## Rattus norvegicus Mrps35 Mitochondrial ribosomal protein S35

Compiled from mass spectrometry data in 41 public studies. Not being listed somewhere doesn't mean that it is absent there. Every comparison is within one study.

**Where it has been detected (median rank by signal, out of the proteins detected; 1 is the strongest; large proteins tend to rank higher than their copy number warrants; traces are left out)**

- R28 cells — rank 550 of 4200 (1 study)
- left ventricle — rank 1300 of 5400 (1 study)
- heart — rank 1300 of 4400 (7 studies, 660 to 2400)
- right ventricle — rank 1500 of 5300 (1 study)
- kidney tubules — rank 1700 of 5900 (1 study)
- right atrium — rank 1800 of 5700 (1 study)
- left atrium — rank 1900 of 5600 (1 study)
- cardiomyocytes — rank 1700 of 4000 (3 studies, 1500 to 1800)
- atrial cardiomyocytes — rank 1800 of 4400 (1 study)
- INS-1E cells — rank 2700 of 10000 (1 study)
- heart left ventricle — rank 1600 of 3400 (1 study)
- kidney — rank 2400 of 7300 (3 studies, 2200 to 2400)
- bone marrow mesenchymal stromal cells — rank 2500 of 7300 (1 study)
- glomerulus — rank 2600 of 6200 (1 study)
- INS-1 cells — rank 2500 of 5000 (1 study)
- liver — rank 2600 of 5200 (2 studies, 2000 to 3200)
- RCS cells — rank 2100 of 3400 (1 study)
- nucleus accumbens — rank 2900 of 5900 (2 studies, 2600 to 3200)
- cultured neuronal cells — rank 3000 of 6300 (1 study)
- cortical neurons — rank 2700 of 4700 (1 study)
- astrocytes — rank 2400 of 3700 (1 study)
- submandibular gland — rank 2700 of 4700 (1 study)
- primitive heart tube — rank 3400 of 7100 (1 study)
- hippocampus — rank 3100 of 5600 (5 studies, 2600 to 4300)
- heart primordium — rank 3700 of 7200 (1 study)
- NR8383 cells — rank 3400 of 6000 (1 study)
- neurointermediate lobe of pituitary — rank 3900 of 7400 (2 studies, 3600 to 4100)
- frontal cortex — rank 3800 of 6700 (1 study)
- spinal cord — rank 3900 of 6900 (2 studies, 3400 to 4400)
- testis — rank 3800 of 5600 (1 study)

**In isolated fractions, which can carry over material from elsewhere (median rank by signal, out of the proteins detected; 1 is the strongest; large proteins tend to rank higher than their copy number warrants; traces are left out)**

- INS-1E cells, membranes — rank 1100 of 9300 (1 study)
- liver, microsomes — rank 840 of 5400 (1 study)
- L6 myoblasts, membranes — rank 1700 of 6200 (1 study)

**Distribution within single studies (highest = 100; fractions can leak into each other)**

- left ventricle 100, right ventricle 79, right atrium 49, left atrium 49
- fractions of INS-1E cells: membranes 100, whole 31, nucleus 28

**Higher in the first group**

- doxorubicin vs saline, in hearts of young Sprague-Dawley rats, males and females pooled: 1.8x (n=6)

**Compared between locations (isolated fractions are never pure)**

- cardiac fibroblasts vs cardiomyocytes, in Rattus norvegicus: 4.7x lower (n=3)
- membrane fraction vs total lysate, in Rattus norvegicus INS-1E cells: 2.6x higher (n=3)
- tubules vs glomeruli, after ex vivo perifusion, in Rattus norvegicus: 2.3x higher (n=3)
- left atrium vs left ventricle, in heart tissue of rats: 2x lower (n=3)
- lung vs kidney, in Rattus norvegicus: 4.2x lower (n=4)
- right atrium vs right ventricle, in heart tissue of rats: 1.6x lower (n=3)
- leg muscle vs kidney, in Rattus norvegicus: 1.8x lower (n=4)
- testis vs kidney, in Rattus norvegicus: 2x lower (n=4)